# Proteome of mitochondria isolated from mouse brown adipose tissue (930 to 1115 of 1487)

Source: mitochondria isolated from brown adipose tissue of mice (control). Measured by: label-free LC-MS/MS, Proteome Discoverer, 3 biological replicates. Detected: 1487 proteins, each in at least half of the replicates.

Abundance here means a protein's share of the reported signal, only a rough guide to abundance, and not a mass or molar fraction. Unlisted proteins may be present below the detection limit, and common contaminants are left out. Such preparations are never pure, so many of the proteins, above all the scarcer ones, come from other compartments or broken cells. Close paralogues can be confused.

930. Mrpl42 Large ribosomal subunit protein mL42 [Q9CPV3]; 27 ppm, known location: mitochondrion
931. Tmem186 Transmembrane protein 186 [Q9CR76]; 27 ppm, known location: mitochondrion
932. Ndrg2 Protein NDRG2 [Q9QYG0]; 27 ppm, known location: cytoplasm and perinuclear region
933. Mrpl54 Large ribosomal subunit protein mL54 [Q9CPW3]; 26 ppm, known location: mitochondrion
934. Arpc2 Actin-related protein 2/3 complex subunit 2 [Q9CVB6]; 26 ppm, known location: cytoplasm and cytoskeleton
935. Gsr Glutathione reductase, mitochondrial [P47791]; 26 ppm, known location: mitochondrion and cytoplasm
936. Aldh3b2 Aldehyde dehydrogenase family 3 member B2 [E9Q3E1]; 26 ppm, known location: lipid droplet
937. Utrn Utrophin [E9Q6R7]; 26 ppm
938. Ckm Creatine kinase M-type [P07310]; 26 ppm, known location: cytoplasm
939. Ndufa1 NADH dehydrogenase [ubiquinone] 1 alpha subcomplex subunit 1 [O35683]; 25 ppm, known location: mitochondrion
940. H1-0 Histone H1.0 [P10922]; 25 ppm, known location: nucleus and chromosome
941. Mrps25 Small ribosomal subunit protein mS25 [Q9D125]; 25 ppm, known location: mitochondrion
942. Cavin3 Caveolae-associated protein 3 [Q91VJ2]; 25 ppm, known location: cytoplasm and cytosol
943. Rpl15 Large ribosomal subunit protein eL15 [Q9CZM2]; 25 ppm, known location: cytoplasm
944. Eef1g Elongation factor 1-gamma [Q9D8N0]; 25 ppm
945. Cyp4b1 Cytochrome P450 4B1 [Q64462]; 25 ppm, known location: endoplasmic reticulum and microsome membrane
946. Slc25a24 Mitochondrial adenyl nucleotide antiporter SLC25A24 [Q8BMD8]; 25 ppm, known location: mitochondrion
947. Qrsl1 Glutamyl-tRNA(Gln) amidotransferase subunit A, mitochondrial [Q9CZN8]; 25 ppm, known location: mitochondrion
948. Mrpl2 39S ribosomal protein L2, mitochondrial [B1B1D8]; 25 ppm
949. Coa7 Cytochrome c oxidase assembly factor 7 [Q921H9]; 25 ppm, known location: mitochondrion
950. Nudt8 Mitochondrial coenzyme A diphosphatase NUDT8 [Q9CR24]; 24 ppm, known location: mitochondrion
951. Rps23 Small ribosomal subunit protein uS12 [P62267]; 24 ppm, known location: cytoplasm and cytosol
952. Snx3 Sorting nexin-3 [O70492]; 24 ppm, known location: early endosome and cytoplasmic vesicle
953. Sf3b1 Splicing factor 3B subunit 1 [Q99NB9]; 24 ppm, known location: nucleus
954. Mrpl49 Large ribosomal subunit protein mL49 [Q9CQ40]; 24 ppm, known location: mitochondrion
955. Rtn4 Reticulon-4 [Q99P72]; 24 ppm, known location: endoplasmic reticulum and cell membrane
956. Mrs2 Magnesium transporter MRS2 homolog, mitochondrial [Q5NCE8]; 24 ppm, known location: mitochondrion
957. Slc25a23 Mitochondrial adenyl nucleotide antiporter SLC25A23 [Q6GQS1]; 24 ppm, known location: mitochondrion
958. Pebp1 Phosphatidylethanolamine-binding protein 1 [D6RHS6]; 24 ppm
959. Rpl6 Large ribosomal subunit protein eL6 [P47911]; 23 ppm, known location: cytoplasm and cytosol
960. Tdrkh Tudor and KH domain-containing protein [A0A0G2JFB2]; 23 ppm
961. Rps18 40S ribosomal protein S18 [S4R1N6]; 23 ppm
962. Gm11639 Predicted gene 11639 [A0A1D5RLM8]; 23 ppm
963. Mrpl30 Large ribosomal subunit protein uL30m [Q9D7N6]; 23 ppm, known location: mitochondrion
964. Dst Dystonin [S4R1P5]; 23 ppm
965. Uqcc4 Ubiquinol-cytochrome c reductase complex assembly factor 4 [Q6RUT7]; 23 ppm, known location: mitochondrion
966. Plpbp Pyridoxal phosphate homeostasis protein [Q9Z2Y8]; 23 ppm
967. Blvrb Flavin reductase (NADPH) [Q923D2]; 23 ppm, known location: cytoplasm
968. Lamtor1 Ragulator complex protein LAMTOR1 [Q9CQ22]; 23 ppm, known location: lysosome and late endosome membrane
969. Hnrnpk Heterogeneous nuclear ribonucleoprotein K [P61979]; 23 ppm, known location: cytoplasm and nucleus
970. Gars1 Glycine--tRNA ligase [Q9CZD3]; 23 ppm, known location: cytoplasm and mitochondrion
971. Col1a1 Collagen alpha-1(I) chain [P11087]; 23 ppm, known location: secreted and extracellular space
972. Sdhaf1 Succinate dehydrogenase assembly factor 1, mitochondrial [Q3U276]; 23 ppm, known location: mitochondrion
973. Col3a1 Collagen alpha-1(III) chain [P08121]; 23 ppm, known location: secreted and extracellular space
974. Mrpl47 Large ribosomal subunit protein uL29m [Q8K2Y7]; 23 ppm, known location: mitochondrion
975. Zbed5 SCAN domain containing 3 [B2RPU8]; 23 ppm
976. Acsm5 Acyl-coenzyme A synthetase ACSM5, mitochondrial [Q8BGA8]; 23 ppm, known location: mitochondrion
977. Sirt5 NAD-dependent protein deacylase sirtuin-5, mitochondrial [Q8K2C6]; 23 ppm, known location: mitochondrion and cytoplasm
978. Mrps16 Small ribosomal subunit protein bS16m [Q9CPX7]; 22 ppm, known location: mitochondrion
979. Glb1 Beta-galactosidase [P23780]; 22 ppm, known location: lysosome
980. Rab21 Ras-related protein Rab-21 [P35282]; 22 ppm, known location: endoplasmic reticulum and Golgi
981. Sugct Succinyl-CoA:glutarate CoA-transferase [Q7TNE1]; 22 ppm, known location: mitochondrion
982. Dars2 Aspartate--tRNA ligase, mitochondrial [Q8BIP0]; 22 ppm, known location: mitochondrion
983. Grsf1 G-rich sequence factor 1 [Q8C5Q4]; 22 ppm, known location: mitochondrion
984. Mt-Cyb Cytochrome b [P00158]; 22 ppm, known location: mitochondrion
985. Gsn Gelsolin [P13020]; 22 ppm, known location: cytoplasm and cytoskeleton
986. Sfxn4 Sideroflexin-4 [D6RHK7]; 22 ppm
987. Rexo2 Oligoribonuclease, mitochondrial [Q9D8S4]; 22 ppm, known location: mitochondrion and cytoplasm
988. Mrps24 Small ribosomal subunit protein uS3m [Q9CQV5]; 22 ppm, known location: mitochondrion
989. Dnah5 Dynein axonemal heavy chain 5 [Q8VHE6]; 22 ppm, known location: cytoplasm and cytoskeleton
990. Rab5c Ras-related protein Rab-5C [P35278]; 22 ppm, known location: cell membrane and early endosome membrane
991. Sec61a1 Protein transport protein Sec61 subunit alpha isoform 1 [P61620]; 22 ppm, known location: endoplasmic reticulum
992. Tamm41 Phosphatidate cytidylyltransferase, mitochondrial [G5E881]; 22 ppm
993. Mrpl33 Large ribosomal subunit protein bL33m [Q9CQP0]; 21 ppm, known location: mitochondrion
994. Mb Myoglobin [P04247]; 21 ppm, known location: cytoplasm and sarcoplasm
995. Sdhaf4 Succinate dehydrogenase assembly factor 4, mitochondrial [Q8BTE0]; 21 ppm, known location: mitochondrion
996. Ap2a2 AP-2 complex subunit alpha-2 [P17427]; 21 ppm, known location: cell membrane and membrane
997. Dab2 Disabled homolog 2 [P98078]; 21 ppm, known location: cytoplasmic vesicle and clathrin-coated vesicle membrane
998. Ctsz Cathepsin Z [Q9WUU7]; 21 ppm, known location: lysosome
999. Bola1 BolA-like protein 1 [Q9D8S9]; 21 ppm, known location: mitochondrion
1000. Hsd11b1 11-beta-hydroxysteroid dehydrogenase 1 [P50172]; 21 ppm, known location: endoplasmic reticulum
1001. Lman2 Vesicular integral-membrane protein VIP36 [Q9DBH5]; 21 ppm, known location: Golgi
1002. Ddx3x ATP-dependent RNA helicase DDX3X [Q62167]; 21 ppm, known location: cell membrane and nucleus
1003. Slc3a2 Amino acid transporter heavy chain SLC3A2 [P10852]; 21 ppm, known location: apical cell membrane and cell membrane
1004. Cars2 Probable cysteine--tRNA ligase, mitochondrial [Q8BYM8]; 21 ppm, known location: mitochondrion
1005. Rpl7 Large ribosomal subunit protein uL30 [P14148]; 21 ppm, known location: cytoplasm
1006. Cap1 Adenylyl cyclase-associated protein 1 [P40124]; 20 ppm, known location: cell membrane
1007. Banf1 Barrier-to-autointegration factor [O54962]; 20 ppm, known location: nucleus and chromosome
1008. Ldhb L-lactate dehydrogenase [A0A6I8MX27]; 20 ppm
1009. Mthfsl 5-formyltetrahydrofolate cyclo-ligase [L7N466]; 20 ppm
1010. Foxred1 FAD-dependent oxidoreductase domain-containing protein 1 [Q3TQB2]; 20 ppm, known location: mitochondrion
1011. Hnrnpa2b1 Heterogeneous nuclear ribonucleoproteins A2/B1 [O88569]; 20 ppm, known location: nucleus and nucleoplasm
1012. Steap4 Metalloreductase STEAP4 [Q923B6]; 20 ppm, known location: cell membrane and Golgi
1013. Mrrf Ribosome-recycling factor, mitochondrial [Q9D6S7]; 20 ppm, known location: mitochondrion
1014. Tstd3 Thiosulfate sulfurtransferase/rhodanese-like domain-containing protein 3 [Q9D0B5]; 20 ppm
1015. Tnni1 Troponin I, slow skeletal muscle [Q9WUZ5]; 20 ppm
1016. Fkbp2 Peptidyl-prolyl cis-trans isomerase FKBP2 [P45878]; 20 ppm, known location: endoplasmic reticulum
1017. Kars1 Lysine--tRNA ligase [Q99MN1]; 20 ppm, known location: cytoplasm and cytosol
1018. Prx Periaxin [O55103]; 20 ppm, known location: cell membrane and cell junction
1019. Mybbp1a Myb-binding protein 1A [Q7TPV4]; 20 ppm, known location: nucleus and nucleolus
1020. Nars2 Asparaginyl-tRNA synthetase [Q8BGV0]; 19 ppm, known location: mitochondrion
1021. Lpl Lipoprotein lipase [P11152]; 19 ppm, known location: cell membrane and secreted
1022. Myl12b Myosin regulatory light chain 12B [Q3THE2]; 19 ppm
1023. Gna11 Guanine nucleotide-binding protein subunit alpha-11 [P21278]; 19 ppm, known location: cell membrane and cytoplasm
1024. Ywhaz 14-3-3 protein zeta/delta [P63101]; 19 ppm, known location: cytoplasm and melanosome
1025. Ndufaf5 Arginine-hydroxylase NDUFAF5, mitochondrial [A2APY7]; 19 ppm, known location: mitochondrion
1026. Ndufaf7 Protein arginine methyltransferase NDUFAF7, mitochondrial [Q9CWG8]; 19 ppm, known location: mitochondrion
1027. Tmem126b Complex I assembly factor TMEM126B, mitochondrial [Q9D1R1]; 19 ppm, known location: mitochondrion
1028. Fn1 Fibronectin [P11276]; 19 ppm, known location: secreted and extracellular space
1029. Mocs1 Molybdenum cofactor biosynthesis protein 1 [Q5RKZ7]; 19 ppm
1030. Gsto1 Glutathione S-transferase omega-1 [O09131]; 19 ppm, known location: cytoplasm and cytosol
1031. Mrps18c Small ribosomal subunit protein bS18m [Q8R2L5]; 19 ppm, known location: mitochondrion
1032. B2m Beta-2-microglobulin [P01887]; 18 ppm, known location: secreted
1033. Dgat1 Diacylglycerol O-acyltransferase 1 [Q9Z2A7]; 18 ppm, known location: endoplasmic reticulum
1034. Acox3 Peroxisomal acyl-coenzyme A oxidase 3 [Q9EPL9]; 18 ppm, known location: peroxisome
1035. Mgst3 Glutathione S-transferase 3, mitochondrial [Q9CPU4]; 18 ppm, known location: mitochondrion
1036. Mrps14 Small ribosomal subunit protein uS14m [Q9CR88]; 18 ppm, known location: mitochondrion
1037. Nucb1 Nucleobindin-1 [A0A1C7CYU3]; 18 ppm
1038. Pclo Protein piccolo [Q9QYX7]; 18 ppm, known location: presynaptic active zone
1039. Ca4 Carbonic anhydrase 4 [Q64444]; 18 ppm, known location: cell membrane
1040. Pecr Peroxisomal trans-2-enoyl-CoA reductase [Q99MZ7]; 18 ppm, known location: peroxisome
1041. Abhd10 Palmitoyl-protein thioesterase ABHD10, mitochondrial [Q6PE15]; 18 ppm, known location: mitochondrion
1042. Rpl5 Large ribosomal subunit protein uL18 [P47962]; 18 ppm, known location: cytoplasm and nucleus
1043. Col6a1 Collagen alpha-1(VI) chain [Q04857]; 18 ppm, known location: secreted and extracellular space
1044. Eef2 Elongation factor 2 [P58252]; 18 ppm, known location: cytoplasm and nucleus
1045. Fkbp1a Peptidyl-prolyl cis-trans isomerase FKBP1A [P26883]; 18 ppm, known location: cytoplasm and cytosol
1046. Hnrnpm Heterogeneous nuclear ribonucleoprotein M [Q9D0E1]; 18 ppm, known location: nucleus
1047. Serpina1a Alpha-1-antitrypsin 1-1 [P07758]; 18 ppm, known location: secreted
1048. Ckap4 Cytoskeleton-associated protein 4 [Q8BMK4]; 18 ppm, known location: endoplasmic reticulum and cell membrane
1049. Nudt19 Acyl-coenzyme A diphosphatase NUDT19 [P11930]; 18 ppm, known location: peroxisome
1050. Rap1a Ras-related protein Rap-1A [P62835]; 17 ppm, known location: cell membrane and cell junction
1051. Mrpl27 Large ribosomal subunit protein bL27m [Q99N92]; 17 ppm, known location: mitochondrion
1052. Prelp Prolargin [Q9JK53]; 17 ppm, known location: secreted and extracellular space
1053. Lum Lumican [P51885]; 17 ppm, known location: secreted and extracellular space
1054. Rpl38 Large ribosomal subunit protein eL38 [Q9JJI8]; 17 ppm, known location: cytoplasm
1055. S100a10 Protein S100-A10 [P08207]; 17 ppm
1056. Scn11a Sodium channel protein type 11 subunit alpha [Q9R053]; 17 ppm, known location: cell membrane
1057. Emc10 ER membrane protein complex subunit 10 [A0A0X1KG67]; 17 ppm
1058. Pars2 Probable proline--tRNA ligase, mitochondrial [Q8CFI5]; 17 ppm, known location: mitochondrion
1059. Scarb2 Lysosome membrane protein 2 [O35114]; 17 ppm, known location: lysosome
1060. Timmdc1 Complex I assembly factor TIMMDC1, mitochondrial [Q8BUY5]; 17 ppm, known location: mitochondrion
1061. Marcks Myristoylated alanine-rich C-kinase substrate [P26645]; 17 ppm, known location: cell membrane and cytoplasm
1062. Tpp1 Tripeptidyl-peptidase 1 [O89023]; 17 ppm, known location: lysosome and melanosome
1063. Tpd52l2 Tumor protein D54 [Q3TAI4]; 17 ppm
1064. Rab35 Ras-related protein Rab-35 [Q6PHN9]; 16 ppm, known location: cell membrane and membrane
1065. Dhtkd1 2-oxoadipate dehydrogenase complex component E1 [A2ATU0]; 16 ppm, known location: mitochondrion
1066. Ap2b1 AP-2 complex subunit beta [Q9DBG3]; 16 ppm, known location: cell membrane and membrane
1067. Mrps36 28S ribosomal protein S36, mitochondrial [Q9D6T9]; 16 ppm
1068. Atp1b3 Sodium/potassium-transporting ATPase subunit beta-3 [P97370]; 16 ppm, known location: apical cell membrane and basolateral cell membrane
1069. Prkg2 cGMP-dependent protein kinase 2 [Q61410]; 16 ppm, known location: apical cell membrane and cell membrane
1070. Eprs1 Bifunctional glutamate/proline--tRNA ligase [Q8CGC7]; 16 ppm, known location: cytoplasm and cytosol
1071. Pde2a cGMP-dependent 3',5'-cyclic phosphodiesterase [Q922S4]; 16 ppm, known location: cytoplasm and mitochondrion
1072. Tefm Transcription elongation factor, mitochondrial [Q5SSK3]; 16 ppm, known location: mitochondrion
1073. Stt3b Dolichyl-diphosphooligosaccharide--protein glycotransferase [A0A0R4J0D3]; 16 ppm
1074. Aldh1l2 Mitochondrial 10-formyltetrahydrofolate dehydrogenase [Q8K009]; 16 ppm, known location: mitochondrion
1075. Mug1 Murinoglobulin-1 [P28665]; 16 ppm, known location: secreted
1076. Eif4a1 Eukaryotic initiation factor 4A-I [P60843]; 15 ppm, known location: cytoplasm and perinuclear region
1077. Wars2 Tryptophan--tRNA ligase, mitochondrial [Q9CYK1]; 15 ppm, known location: mitochondrion
1078. Nme3 Nucleoside diphosphate kinase 3 [Q9WV85]; 15 ppm, known location: mitochondrion and cytoplasm
1079. Des Desmin [P31001]; 15 ppm, known location: cytoplasm and myofibril
1080. Arf5 ADP-ribosylation factor 5 [P84084]; 15 ppm, known location: Golgi and cytoplasm
1081. Smim20 Small integral membrane protein 20 [D3Z7Q2]; 15 ppm, known location: mitochondrion and secreted
1082. Pgam1 Phosphoglycerate mutase 1 [Q9DBJ1]; 15 ppm
1083. Tpsb2 Tryptase beta-2 [E9QJW9]; 15 ppm
1084. Immp1l Mitochondrial inner membrane protease subunit 1 [Q9CQU8]; 15 ppm, known location: mitochondrion
1085. Pabpc1 Polyadenylate-binding protein 1 [P29341]; 15 ppm, known location: cytoplasm and stress granule
1086. Rpl3 Large ribosomal subunit protein uL3 [P27659]; 15 ppm, known location: nucleus and nucleolus
1087. Trmu Mitochondrial tRNA-specific 2-thiouridylase 1 [Q9DAT5]; 15 ppm, known location: mitochondrion
1088. Nras GTPase NRas [P08556]; 14 ppm, known location: cell membrane and Golgi
1089. Rhog Rho-related GTP-binding protein RhoG [P84096]; 14 ppm, known location: cell membrane
1090. Ap2m1 AP-2 complex subunit mu [P84091]; 14 ppm, known location: cell membrane and membrane
1091. Rplp2 Large ribosomal subunit protein P2 [P99027]; 14 ppm
1092. Tnnt1 Troponin T, slow skeletal muscle [O88346]; 14 ppm
1093. Acacb Acetyl-CoA carboxylase 2 [E9Q4Z2]; 14 ppm, known location: mitochondrion
1094. Ppt1 Palmitoyl-protein thioesterase 1 [O88531]; 14 ppm, known location: lysosome and secreted
1095. Nubpl Iron-sulfur cluster transfer protein NUBPL [Q9CWD8]; 14 ppm, known location: mitochondrion
1096. Rps27 Small ribosomal subunit protein eS27 [Q6ZWU9]; 14 ppm, known location: cytoplasm and nucleus
1097. Ctsf Cathepsin F [Q9R013]; 14 ppm, known location: lysosome
1098. Prkdc DNA-dependent protein kinase catalytic subunit [P97313]; 14 ppm, known location: nucleus and nucleolus
1099. Hexb Beta-hexosaminidase subunit beta [P20060]; 14 ppm, known location: lysosome and cytoplasmic vesicle
1100. Rida 2-iminobutanoate/2-iminopropanoate deaminase [P52760]; 14 ppm, known location: cytoplasm and nucleus
1101. Hyou1 Hypoxia up-regulated protein 1 [Q9JKR6]; 14 ppm, known location: endoplasmic reticulum
1102. Hnrnph2 Heterogeneous nuclear ribonucleoprotein H2 [P70333]; 14 ppm, known location: nucleus and nucleoplasm
1103. Slc2a4 Solute carrier family 2, facilitated glucose transporter member 4 [P14142]; 14 ppm, known location: cell membrane and endomembrane system
1104. Tomm7 Mitochondrial import receptor subunit TOM7 homolog [Q9D173]; 14 ppm, known location: mitochondrion
1105. Nipsnap3b Protein NipSnap homolog 3B [Q9CQE1]; 13 ppm, known location: cytoplasm and cytosol
1106. Pgls 6-phosphogluconolactonase [Q9CQ60]; 13 ppm, known location: cytoplasm
1107. Plgrkt Plasminogen receptor (KT) [Q9D3P8]; 13 ppm, known location: cell membrane
1108. Col14a1 Collagen alpha-1(XIV) chain [Q80X19]; 13 ppm, known location: secreted and extracellular space
1109. Mrpl34 Large ribosomal subunit protein bL34m [Q99N91]; 13 ppm, known location: mitochondrion
1110. Flot2 Flotillin-2 [Q60634]; 13 ppm, known location: cell membrane and membrane
1111. Cct2 T-complex protein 1 subunit beta [P80314]; 13 ppm, known location: cytoplasm
1112. Actr3 Actin-related protein 3 [Q99JY9]; 13 ppm, known location: cytoplasm and cytoskeleton
1113. Mpv17l2 Mpv17-like protein 2 [Q8VIK2]; 13 ppm, known location: membrane and mitochondrion
1114. Sh3glb1 Endophilin-B1 [Q9JK48]; 13 ppm, known location: cytoplasm and Golgi
1115. Rpl32 Large ribosomal subunit protein eL32 [P62911]; 13 ppm, known location: cytoplasm